Tdrd5 (Tudor domain-containing protein 5), Mus musculus

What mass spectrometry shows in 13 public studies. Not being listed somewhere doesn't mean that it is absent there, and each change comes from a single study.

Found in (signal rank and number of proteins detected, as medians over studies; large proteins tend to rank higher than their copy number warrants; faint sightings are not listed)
* round spermatids — rank 1200 of 7000 (1 study)
* mini-oocytes — rank 1500 of 6000 (1 study)
* glomeruli — rank 2600 of 9700 (1 study)
* full-grown oocytes — rank 2200 of 3800 (2 studies, 1900 to 2400)
* oocytes — rank 2800 of 4700 (2 studies, 2400 to 3100)
* testis — rank 3600 of 7200 (4 studies, 2500 to 7400)
* spermatogonia — rank 3700 of 5900 (2 studies, 3200 to 4300)

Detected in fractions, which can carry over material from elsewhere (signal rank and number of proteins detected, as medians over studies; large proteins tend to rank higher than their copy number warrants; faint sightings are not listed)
* pachytene/diplotene/diakinesis spermatocytes, chromatin — rank 300 of 2000 (1 study)

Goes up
* oocyte-like cells (mini-oocytes) induced in culture from mouse embryonic stem cells vs fully grown oocytes collected from ovaries of mice | 4F mini-oocytes (day 21) vs in vivo fully grown oocytes | 3.3-fold (n=3)
* oocyte-like cells (mini-oocytes) induced in culture from mouse embryonic stem cells vs fully grown oocytes collected from ovaries of mice | 8F mini-oocytes (day 21) vs in vivo fully grown oocytes | 3.2-fold (n=3)
* oocytes isolated from mouse ovaries | postnatal day 5 vs day 2 | 2.4-fold (n=6)
* sorted male germ cells from mouse testis | early pachytene vs zygotene spermatocytes | 52-fold (n=3)

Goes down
* CD19+ B cells sorted from lymph nodes of adult C57BL/6 mice | LPS and IL-4 (24 h) vs naive | quantified only in naive (n=3)
* blastocysts from C57BL/6J female x PWK/PhJ male mice, cultured in vitro from 8-cell embryos vs full-grown oocytes of C57BL/6J female mice | blastocyst vs full-grown oocyte | quantified only in Full-grown oocyte (n=2)
* sorted male germ cells from mouse testis | round spermatids vs late diplotene spermatocytes | 1.9-fold (n=3)